**40S ribosomal protein S33, putative (LDBPK_261610), Leishmania donovani**

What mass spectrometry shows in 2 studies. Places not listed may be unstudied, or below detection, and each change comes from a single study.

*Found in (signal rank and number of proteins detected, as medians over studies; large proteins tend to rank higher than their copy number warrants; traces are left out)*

  cultured cells: no. 280 of 5800 (2 studies, 170 to 390)
  axenic amastigotes: no. 520 of 2500 (1 study)

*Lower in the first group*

  Leishmania donovani ornithine decarboxylase deletion (del-odc) promastigotes; 24 h putrescine starvation vs putrescine-supplemented 0 h: 1.3x (n=3)
  Leishmania donovani ornithine decarboxylase deletion (del-odc) promastigotes; 48 h putrescine starvation vs putrescine-supplemented 0 h: 1.9x (n=3)